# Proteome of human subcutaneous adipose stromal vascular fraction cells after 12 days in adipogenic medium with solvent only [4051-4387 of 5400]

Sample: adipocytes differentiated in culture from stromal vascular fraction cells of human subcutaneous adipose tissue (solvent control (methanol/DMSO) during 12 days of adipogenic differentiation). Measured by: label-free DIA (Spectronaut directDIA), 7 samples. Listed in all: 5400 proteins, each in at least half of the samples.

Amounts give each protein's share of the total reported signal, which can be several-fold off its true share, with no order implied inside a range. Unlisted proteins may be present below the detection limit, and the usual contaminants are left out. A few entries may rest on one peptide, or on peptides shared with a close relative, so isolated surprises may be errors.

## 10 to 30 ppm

| symbol | protein |
| --- | --- |
| AACS | Acetoacetyl-CoA synthetase |
| AAR2 | Protein AAR2 homolog |
| AARSD1 | Alanyl-tRNA editing protein Aarsd1 |
| ABCA9 | ATP-binding cassette sub-family A member 9 |
| ABCB8 | Mitochondrial potassium channel ATP-binding subunit |
| ABI3BP | Target of Nesh-SH3 |
| ACSF2 | Medium-chain acyl-CoA ligase ACSF2, mitochondrial |
| ACYP1 | Acylphosphatase-1 |
| ACYP2 | Acylphosphatase-2 |
| ADARB1 | Double-stranded RNA-specific editase 1 |
| ADGRA2 | Adhesion G protein-coupled receptor A2 |
| AFG2A | ATPase family gene 2 protein homolog A |
| AGPAT5 | 1-acyl-sn-glycerol-3-phosphate acyltransferase epsilon |
| AHCTF1 | Protein ELYS |
| AKAP8 | A-kinase anchor protein 8 |
| AKT2 | RAC-beta serine/threonine-protein kinase |
| AKT3 | RAC-gamma serine/threonine-protein kinase |
| ANAPC4 | Anaphase-promoting complex subunit 4 |
| ANKMY2 | Ankyrin repeat and MYND domain-containing protein 2 |
| APP | Amyloid-beta precursor protein |
| AQP1 | Aquaporin-1 |
| ARFIP2 | Arfaptin-2 |
| ASCC1 | Activating signal cointegrator 1 complex subunit 1 |
| ATE1 | Arginyl-tRNA--protein transferase 1 |
| ATG4B | Cysteine protease ATG4B |
| ATL2 | Atlastin-2 |
| ATP2C1 | Calcium-transporting ATPase type 2C member 1 |
| ATP5IF1 | ATPase inhibitor, mitochondrial |
| ATP6V0A2 | V-type proton ATPase 116 kDa subunit a 2 |
| AVEN | Cell death regulator Aven |
| BAIAP2L1 | BAR/IMD domain-containing adapter protein 2-like 1 |
| BECN1 | Beclin-1 |
| BIRC6 | Dual E2 ubiquitin-conjugating enzyme/E3 ubiquitin-protein ligase BIRC6 |
| BRAP | BRCA1-associated protein |
| C1orf122 | Uncharacterized protein C1orf122 |
| C1S | Complement C1s subcomponent |
| C8orf33 | UPF0488 protein C8orf33 |
| CC2D1A | Coiled-coil and C2 domain-containing protein 1A |
| CC2D1B | Coiled-coil and C2 domain-containing protein 1B |
| CCDC43 | Coiled-coil domain-containing protein 43 |
| CCNK | Cyclin-K |
| CCNY | Cyclin-Y |
| CD40 | Tumor necrosis factor receptor superfamily member 5 |
| CDC37L1 | Hsp90 co-chaperone Cdc37-like 1 |
| CDC42BPA | Serine/threonine-protein kinase MRCK alpha |
| CDK14 | Cyclin-dependent kinase 14 |
| CDK2 | Cyclin-dependent kinase 2 |
| CDK4 | Cyclin-dependent kinase 4 |
| CEBPD | CCAAT/enhancer-binding protein delta |
| CEP290 | Centrosomal protein of 290 kDa |
| CETN2 | Centrin-2 |
| CHAMP1 | Chromosome alignment-maintaining phosphoprotein 1 |
| CHPF2 | Chondroitin sulfate glucuronyltransferase |
| CHPT1 | Cholinephosphotransferase 1 |
| CIAO2A | Cytosolic iron-sulfur assembly component 2A |
| CILP | Cartilage intermediate layer protein 1 |
| CLN8 | Protein CLN8 |
| COG8 | Conserved oligomeric Golgi complex subunit 8 |
| COL5A3 | Collagen alpha-3(V) chain |
| COMMD7 | COMM domain-containing protein 7 |
| COQ8A | Atypical kinase COQ8A, mitochondrial |
| COX7B | Cytochrome c oxidase subunit 7B, mitochondrial |
| CPSF2 | Cleavage and polyadenylation specificity factor subunit 2 |
| CPSF3 | Cleavage and polyadenylation specificity factor subunit 3 |
| CRIM1 | Cysteine-rich motor neuron 1 protein |
| CSNK1D | Casein kinase I isoform delta |
| CTDP1 | RNA polymerase II subunit A C-terminal domain phosphatase |
| CUTC | Copper homeostasis protein cutC homolog |
| CYP2U1 | Cytochrome P450 2U1 |
| CYP7B1 | Cytochrome P450 7B1 |
| CYRIA | CYFIP-related Rac1 interactor A |
| DCXR | L-xylulose reductase |
| DDHD2 | Triacylglycerol hydrolase DDHD2 |
| DDX54 | ATP-dependent RNA helicase DDX54 |
| DENND4C | DENN domain-containing protein 4C |
| DHODH | Dihydroorotate dehydrogenase (quinone), mitochondrial |
| DHX36 | ATP-dependent DNA/RNA helicase DHX36 |
| DHX57 | Putative ATP-dependent RNA helicase DHX57 |
| DMD | Dystrophin |
| DOCK9 | Dedicator of cytokinesis protein 9 |
| DOK1 | Docking protein 1 |
| DYM | Dymeclin |
| EGLN1 | Egl nine homolog 1 |
| ELOVL1 | Very long chain fatty acid elongase 1 |
| ERMP1 | Endoplasmic reticulum metallopeptidase 1 |
| EXOSC10 | Exosome complex component 10 |
| EXOSC2 | Exosome complex component RRP4 |
| EYA3 | Protein phosphatase EYA3 |
| FAF1 | FAS-associated factor 1 |
| FAR1 | Fatty acyl-CoA reductase 1 |
| FARP2 | FERM, ARHGEF and pleckstrin domain-containing protein 2 |
| FBLL1 | RNA 2'-O-methyltransferase FBLL1 |
| FBXO22 | F-box only protein 22 |
| FDX1 | Adrenodoxin, mitochondrial |
| FLRT3 | Leucine-rich repeat transmembrane protein FLRT3 |
| FNDC3A | Fibronectin type-III domain-containing protein 3A |
| FRMD8 | FERM domain-containing protein 8 |
| FUT11 | GDP-fucose protein O-fucosyltransferase 4 |
| FYN | Tyrosine-protein kinase Fyn |
| GALNT1 | Polypeptide N-acetylgalactosaminyltransferase 1 |
| GALT | Galactose-1-phosphate uridylyltransferase |
| GAS6 | Growth arrest-specific protein 6 |
| GET1 | Guided entry of tail-anchored proteins factor 1 |
| GGA2 | ADP-ribosylation factor-binding protein GGA2 |
| GGT7 | Glutathione hydrolase 7 |
| GK | Glycerol kinase |
| GLMN | Glomulin |
| GLTP | Glycolipid transfer protein |
| GNG5 | Guanine nucleotide-binding protein G(I)/G(S)/G(O) subunit gamma-5 |
| GOLGA1 | Golgin subfamily A member 1 |
| GPKOW | G-patch domain and KOW motifs-containing protein |
| GPN1 | GPN-loop GTPase 1 |
| GRAMD2B | GRAM domain-containing protein 2B |
| GRIP2 | Glutamate receptor-interacting protein 2 |
| GTF2F1 | General transcription factor IIF subunit 1 |
| GUCY1B1 | Guanylate cyclase soluble subunit beta-1 |
| H2BC11 | Histone H2B type 1-J |
| HACL1 | 2-hydroxyacyl-CoA lyase 1 |
| HBS1L | HBS1-like protein |
| HDAC6 | Protein deacetylase HDAC6 |
| HK2 | Hexokinase-2 |
| HLA-E | HLA class I histocompatibility antigen, alpha chain E |
| HSDL2 | Hydroxysteroid dehydrogenase-like protein 2 |
| HSF1 | Heat shock factor protein 1 |
| HSPA12B | Heat shock 70 kDa protein 12B |
| HYPK | Huntingtin-interacting protein K |
| IFIT3 | Interferon-induced protein with tetratricopeptide repeats 3 |
| IFIT5 | Interferon-induced protein with tetratricopeptide repeats 5 |
| IGFBP4 | Insulin-like growth factor-binding protein 4 |
| IGSF8 | Immunoglobulin superfamily member 8 |
| IKBKB | Inhibitor of nuclear factor kappa-B kinase subunit beta |
| IMP3 | U3 small nucleolar ribonucleoprotein protein IMP3 |
| INPP5A | Inositol polyphosphate-5-phosphatase A |
| INPP5K | Inositol polyphosphate 5-phosphatase K |
| INTS3 | Integrator complex subunit 3 |
| ITIH5 | Inter-alpha-trypsin inhibitor heavy chain H5 |
| ITM2B | Integral membrane protein 2B |
| ITSN2 | Intersectin-2 |
| KHDRBS3 | KH domain-containing, RNA-binding, signal transduction-associated protein 3 |
| KIAA1191 | Putative monooxygenase p33MONOX |
| KIF1B | Kinesin-like protein KIF1B |
| KLHL22 | Kelch-like protein 22 |
| LAMA2 | Laminin subunit alpha-2 |
| LARP4 | La-related protein 4 |
| LDB1 | LIM domain-binding protein 1 |
| LDLRAP1 | Low density lipoprotein receptor adapter protein 1 |
| LIG3 | DNA ligase 3 |
| LIPE | Hormone-sensitive lipase |
| LMF1 | Lipase maturation factor 1 |
| LPAR1 | Lysophosphatidic acid receptor 1 |
| LPCAT2 | Lysophosphatidylcholine acyltransferase 2 |
| LRBA | Lipopolysaccharide-responsive and beige-like anchor protein |
| LSM14A | Protein LSM14 homolog A |
| LTN1 | E3 ubiquitin-protein ligase listerin |
| LYN | Tyrosine-protein kinase Lyn |
| MAD1L1 | Mitotic spindle assembly checkpoint protein MAD1 |
| MAGED1 | Melanoma-associated antigen D1 |
| MAN1B1 | Endoplasmic reticulum mannosyl-oligosaccharide 1,2-alpha-mannosidase |
| MAOA | Amine oxidase [flavin-containing] A |
| MBD2 | Methyl-CpG-binding domain protein 2 |
| MCM7 | DNA replication licensing factor MCM7 |
| MECP2 | Methyl-CpG-binding protein 2 |
| MGAT2 | Alpha-1,6-mannosyl-glycoprotein 2-beta-N-acetylglucosaminyltransferase |
| MGAT4D | Alpha-1,3-mannosyl-glycoprotein 4-beta-N-acetylglucosaminyltransferase-like protein MGAT4D |
| Mgu | Uroporphyrinogen-III synthase |
| MICU2 | Calcium uptake protein 2, mitochondrial |
| MIOS | GATOR2 complex protein MIOS |
| MIX23 | Protein MIX23 |
| MLST8 | Target of rapamycin complex subunit LST8 |
| MMAA | Methylmalonic aciduria type A protein, mitochondrial |
| MOSPD2 | Motile sperm domain-containing protein 2 |
| MRC1 | Macrophage mannose receptor 1 |
| MRPL12 | Large ribosomal subunit protein bL12m |
| MRPL15 | Large ribosomal subunit protein uL15m |
| MRPL16 | Large ribosomal subunit protein uL16m |
| MRPL34 | Large ribosomal subunit protein bL34m |
| MRPL46 | Large ribosomal subunit protein mL46 |
| MRPL49 | Large ribosomal subunit protein mL49 |
| MRPS25 | Small ribosomal subunit protein mS25 |
| MTX2 | Metaxin-2 |
| NAA35 | N-alpha-acetyltransferase 35, NatC auxiliary subunit |
| NADSYN1 | Glutamine-dependent NAD(+) synthetase |
| NAP1L5 | Nucleosome assembly protein 1-like 5 |
| NATD1 | Protein NATD1 |
| NDUFA6 | NADH dehydrogenase [ubiquinone] 1 alpha subcomplex subunit 6 |
| NDUFB7 | NADH dehydrogenase [ubiquinone] 1 beta subcomplex subunit 7 |
| NEDD1 | Protein NEDD1 |
| NELFCD | Negative elongation factor C/D |
| NEO1 | Neogenin |
| NFS1 | Cysteine desulfurase |
| NFXL1 | NF-X1-type zinc finger protein NFXL1 |
| NHSL2 | NHS-like protein 2 |
| NIFK | MKI67 FHA domain-interacting nucleolar phosphoprotein |
| NMD3 | 60S ribosomal export protein NMD3 |
| NOP2 | 28S rRNA (cytosine(4447)-C(5))-methyltransferase |
| NOSIP | Nitric oxide synthase-interacting protein |
| NPR3 | Atrial natriuretic peptide receptor 3 |
| NR3C1 | Glucocorticoid receptor |
| NT5DC1 | 5'-nucleotidase domain-containing protein 1 |
| NXF1 | Nuclear RNA export factor 1 |
| OSBPL1A | Oxysterol-binding protein-related protein 1 |
| OTUD4 | OTU domain-containing protein 4 |
| OXR1 | Oxidation resistance protein 1 |
| PALD1 | Paladin |
| PARP9 | Protein mono-ADP-ribosyltransferase PARP9 |
| PDCD11 | Protein RRP5 homolog |
| PDCL3 | Phosducin-like protein 3 |
| PDE1A | Dual specificity calcium/calmodulin-dependent 3',5'-cyclic nucleotide phosphodiesterase 1A |
| PDK1 | [Pyruvate dehydrogenase (acetyl-transferring)] kinase isozyme 1, mitochondrial |
| PDS5A | Sister chromatid cohesion protein PDS5 homolog A |
| PEX19 | Peroxisomal biogenesis factor 19 |
| PHC2 | Polyhomeotic-like protein 2 |
| PIP4P2 | Type 2 phosphatidylinositol 4,5-bisphosphate 4-phosphatase |
| PLA2G4A | Cytosolic phospholipase A2 |
| PNPLA2 | Patatin-like phospholipase domain-containing protein 2 |
| POLR2A | DNA-directed RNA polymerase II subunit RPB1 |
| POLR2C | DNA-directed RNA polymerase II subunit RPB3 |
| POP1 | Ribonucleases P/MRP protein subunit POP1 |
| PPAT | Amidophosphoribosyltransferase |
| PPP1R10 | Serine/threonine-protein phosphatase 1 regulatory subunit 10 |
| PPP1R8 | Nuclear inhibitor of protein phosphatase 1 |
| PPP1R9B | Neurabin-2 |
| PPP2R5A | Serine/threonine-protein phosphatase 2A 56 kDa regulatory subunit alpha isoform |
| PPP6R1 | Serine/threonine-protein phosphatase 6 regulatory subunit 1 |
| PPP6R2 | Serine/threonine-protein phosphatase 6 regulatory subunit 2 |
| PRKAB2 | 5'-AMP-activated protein kinase subunit beta-2 |
| PRPS2 | Ribose-phosphate pyrophosphokinase 2 |
| PRUNE1 | Exopolyphosphatase PRUNE1 |
| PTGR2 | Prostaglandin reductase 2 |
| PTGR3 | Prostaglandin reductase 3 |
| PTPMT1 | Phosphatidylglycerophosphatase and protein-tyrosine phosphatase 1 |
| PTPRE | Receptor-type tyrosine-protein phosphatase epsilon |
| PUM3 | Pumilio homolog 3 |
| RAB2B | Ras-related protein Rab-2B |
| RABEP1 | Rab GTPase-binding effector protein 1 |
| RABEPK | Rab9 effector protein with kelch motifs |
| RABGGTB | Geranylgeranyl transferase type-2 subunit beta |
| RAF1 | RAF proto-oncogene serine/threonine-protein kinase |
| RALGAPA1 | Ral GTPase-activating protein subunit alpha-1 |
| RASAL2 | Ras GTPase-activating protein nGAP |
| RAVER1 | Ribonucleoprotein PTB-binding 1 |
| RBCK1 | RanBP-type and C3HC4-type zinc finger-containing protein 1 |
| RBFOX2 | RNA binding protein fox-1 homolog 2 |
| RBM28 | RNA-binding protein 28 |
| RBM42 | RNA-binding protein 42 |
| RBP7 | Retinoid-binding protein 7 |
| RBSN | Rabenosyn-5 |
| RELCH | RAB11-binding protein RELCH |
| REPS1 | RalBP1-associated Eps domain-containing protein 1 |
| RFC4 | Replication factor C subunit 4 |
| RHBDD2 | Rhomboid domain-containing protein 2 |
| RMND1 | Required for meiotic nuclear division protein 1 homolog |
| RNF14 | E3 ubiquitin-protein ligase RNF14 |
| RNF20 | E3 ubiquitin-protein ligase BRE1A |
| RNF214 | RING finger protein 214 |
| RNF31 | E3 ubiquitin-protein ligase RNF31 |
| RPA3 | Replication protein A 14 kDa subunit |
| RPF2 | Ribosome production factor 2 homolog |
| RPL7L1 | Ribosomal protein uL30-like |
| RPS6KB1 | Ribosomal protein S6 kinase beta-1 |
| RRP1 | Ribosomal RNA processing protein 1 homolog A |
| RUFY2 | RUN and FYVE domain-containing protein 2 |
| S100A3 | Protein S100-A3 |
| SACS | Sacsin |
| SASH1 | SAM and SH3 domain-containing protein 1 |
| SBF1 | Myotubularin-related protein 5 |
| SELENOF | Selenoprotein F |
| SELENON | Selenoprotein N |
| SENP6 | Sentrin-specific protease 6 |
| SERPINB7 | Serpin B7 |
| SH3BP2 | SH3 domain-binding protein 2 |
| SHMT1 | Serine hydroxymethyltransferase, cytosolic |
| SLC25A46 | Mitochondrial outer membrane protein SLC25A46 |
| SLC2A10 | Solute carrier family 2, facilitated glucose transporter member 10 |
| SLC35E1 | Solute carrier family 35 member E1 |
| SLC37A4 | Glucose-6-phosphate exchanger SLC37A4 |
| SLC9A6 | Sodium/hydrogen exchanger 6 |
| SNCG | Gamma-synuclein |
| SNX8 | Sorting nexin-8 |
| SON | Protein SON |
| SRPK1 | SRSF protein kinase 1 |
| SRRM1 | Serine/arginine repetitive matrix protein 1 |
| SRSF5 | Serine/arginine-rich splicing factor 5 |
| STAB1 | Stabilin-1 |
| STAMBP | STAM-binding protein |
| STARD13 | StAR-related lipid transfer protein 13 |
| STEAP3 | Metalloreductase STEAP3 |
| STK11IP | Serine/threonine-protein kinase 11-interacting protein |
| STX10 | Syntaxin-10 |
| STX16 | Syntaxin-16 |
| SULT1A3 | Sulfotransferase 1A3 |
| SUN1 | SUN domain-containing protein 1 |
| SUV39H1 | Histone-lysine N-methyltransferase SUV39H1 |
| SVEP1 | Sushi, von Willebrand factor type A, EGF and pentraxin domain-containing protein 1 |
| SYDE1 | Rho GTPase-activating protein SYDE1 |
| SYNM | Synemin |
| TCEAL4 | Transcription elongation factor A protein-like 4 |
| TCP11L1 | T-complex protein 11-like protein 1 |
| TEP1 | Telomerase protein component 1 |
| TFB1M | Dimethyladenosine transferase 1, mitochondrial |
| THEM6 | Protein THEM6 |
| THNSL1 | Threonine synthase-like 1 |
| TIMMDC1 | Complex I assembly factor TIMMDC1, mitochondrial |
| TMEM176B | Transmembrane protein 176B |
| TMEM181 | Transmembrane protein 181 |
| TMEM223 | Transmembrane protein 223 |
| TP53RK | EKC/KEOPS complex subunit TP53RK |
| TPST1 | Protein-tyrosine sulfotransferase 1 |
| TRAPPC11 | Trafficking protein particle complex subunit 11 |
| TRIM4 | E3 ubiquitin-protein ligase TRIM4 |
| TRIO | Triple functional domain protein |
| TRIP13 | Pachytene checkpoint protein 2 homolog |
| TSC22D4 | TSC22 domain family protein 4 |
| TSEN34 | tRNA-splicing endonuclease subunit Sen34 |
| TSPAN15 | Tetraspanin-15 |
| TST | Thiosulfate sulfurtransferase |
| TTC7A | Tetratricopeptide repeat protein 7A |
| TTYH3 | Protein tweety homolog 3 |
| TWSG1 | Twisted gastrulation protein homolog 1 |
| UBAP2 | Ubiquitin-associated protein 2 |
| UBE2O | (E3-independent) E2 ubiquitin-conjugating enzyme |
| UBR2 | E3 ubiquitin-protein ligase UBR2 |
| UEVLD | Ubiquitin-conjugating enzyme E2 variant 3 |
| UQCC2 | Ubiquinol-cytochrome c reductase complex assembly factor 2 |
| UQCRH | Cytochrome b-c1 complex subunit 6, mitochondrial |
| URI1 | Unconventional prefoldin RPB5 interactor 1 |
| USP11 | Ubiquitin carboxyl-terminal hydrolase 11 |
| VLDLR | Very low-density lipoprotein receptor |
| VPS37B | Vacuolar protein sorting-associated protein 37B |
| VPS50 | Syndetin |
| WDFY3 | WD repeat and FYVE domain-containing protein 3 |
| WDTC1 | WD and tetratricopeptide repeats protein 1 |
| YTHDC2 | 3'-5' RNA helicase YTHDC2 |
| YTHDF2 | YTH domain-containing family protein 2 |
| ZC3H7A | Zinc finger CCCH domain-containing protein 7A |
| ZNF428 | Zinc finger protein 428 |
| ZNF638 | Zinc finger protein 638 |